# CHLRE_03g146087v5 Fe2OG dioxygenase domain-containing protein, Chlamydomonas reinhardtii

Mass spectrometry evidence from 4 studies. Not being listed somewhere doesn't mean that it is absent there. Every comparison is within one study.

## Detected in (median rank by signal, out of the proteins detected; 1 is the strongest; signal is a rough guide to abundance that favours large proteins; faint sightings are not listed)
- cultured cells — no. 5300 of 9200 (2 studies, 3300 to 7300)

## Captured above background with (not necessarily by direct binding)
- anti-HA pull-downs from Chlamydomonas reinhardtii cells; HA-tagged uL5 pull-down (chloramphenicol) vs untagged control pull-down: quantified only in uL5 chloramphenicol (n=3)
- anti-HA pull-downs of plastid ribosomes (uL5c-HA) from Chlamydomonas reinhardtii CC-1690 cells vs anti-HA pull-downs from Chlamydomonas reinhardtii CC-1690 cells without HA-tagged protein; uL5c-HA pull-down vs untagged control, both at 25 °C: quantified only in L5-HA 25C (n=3)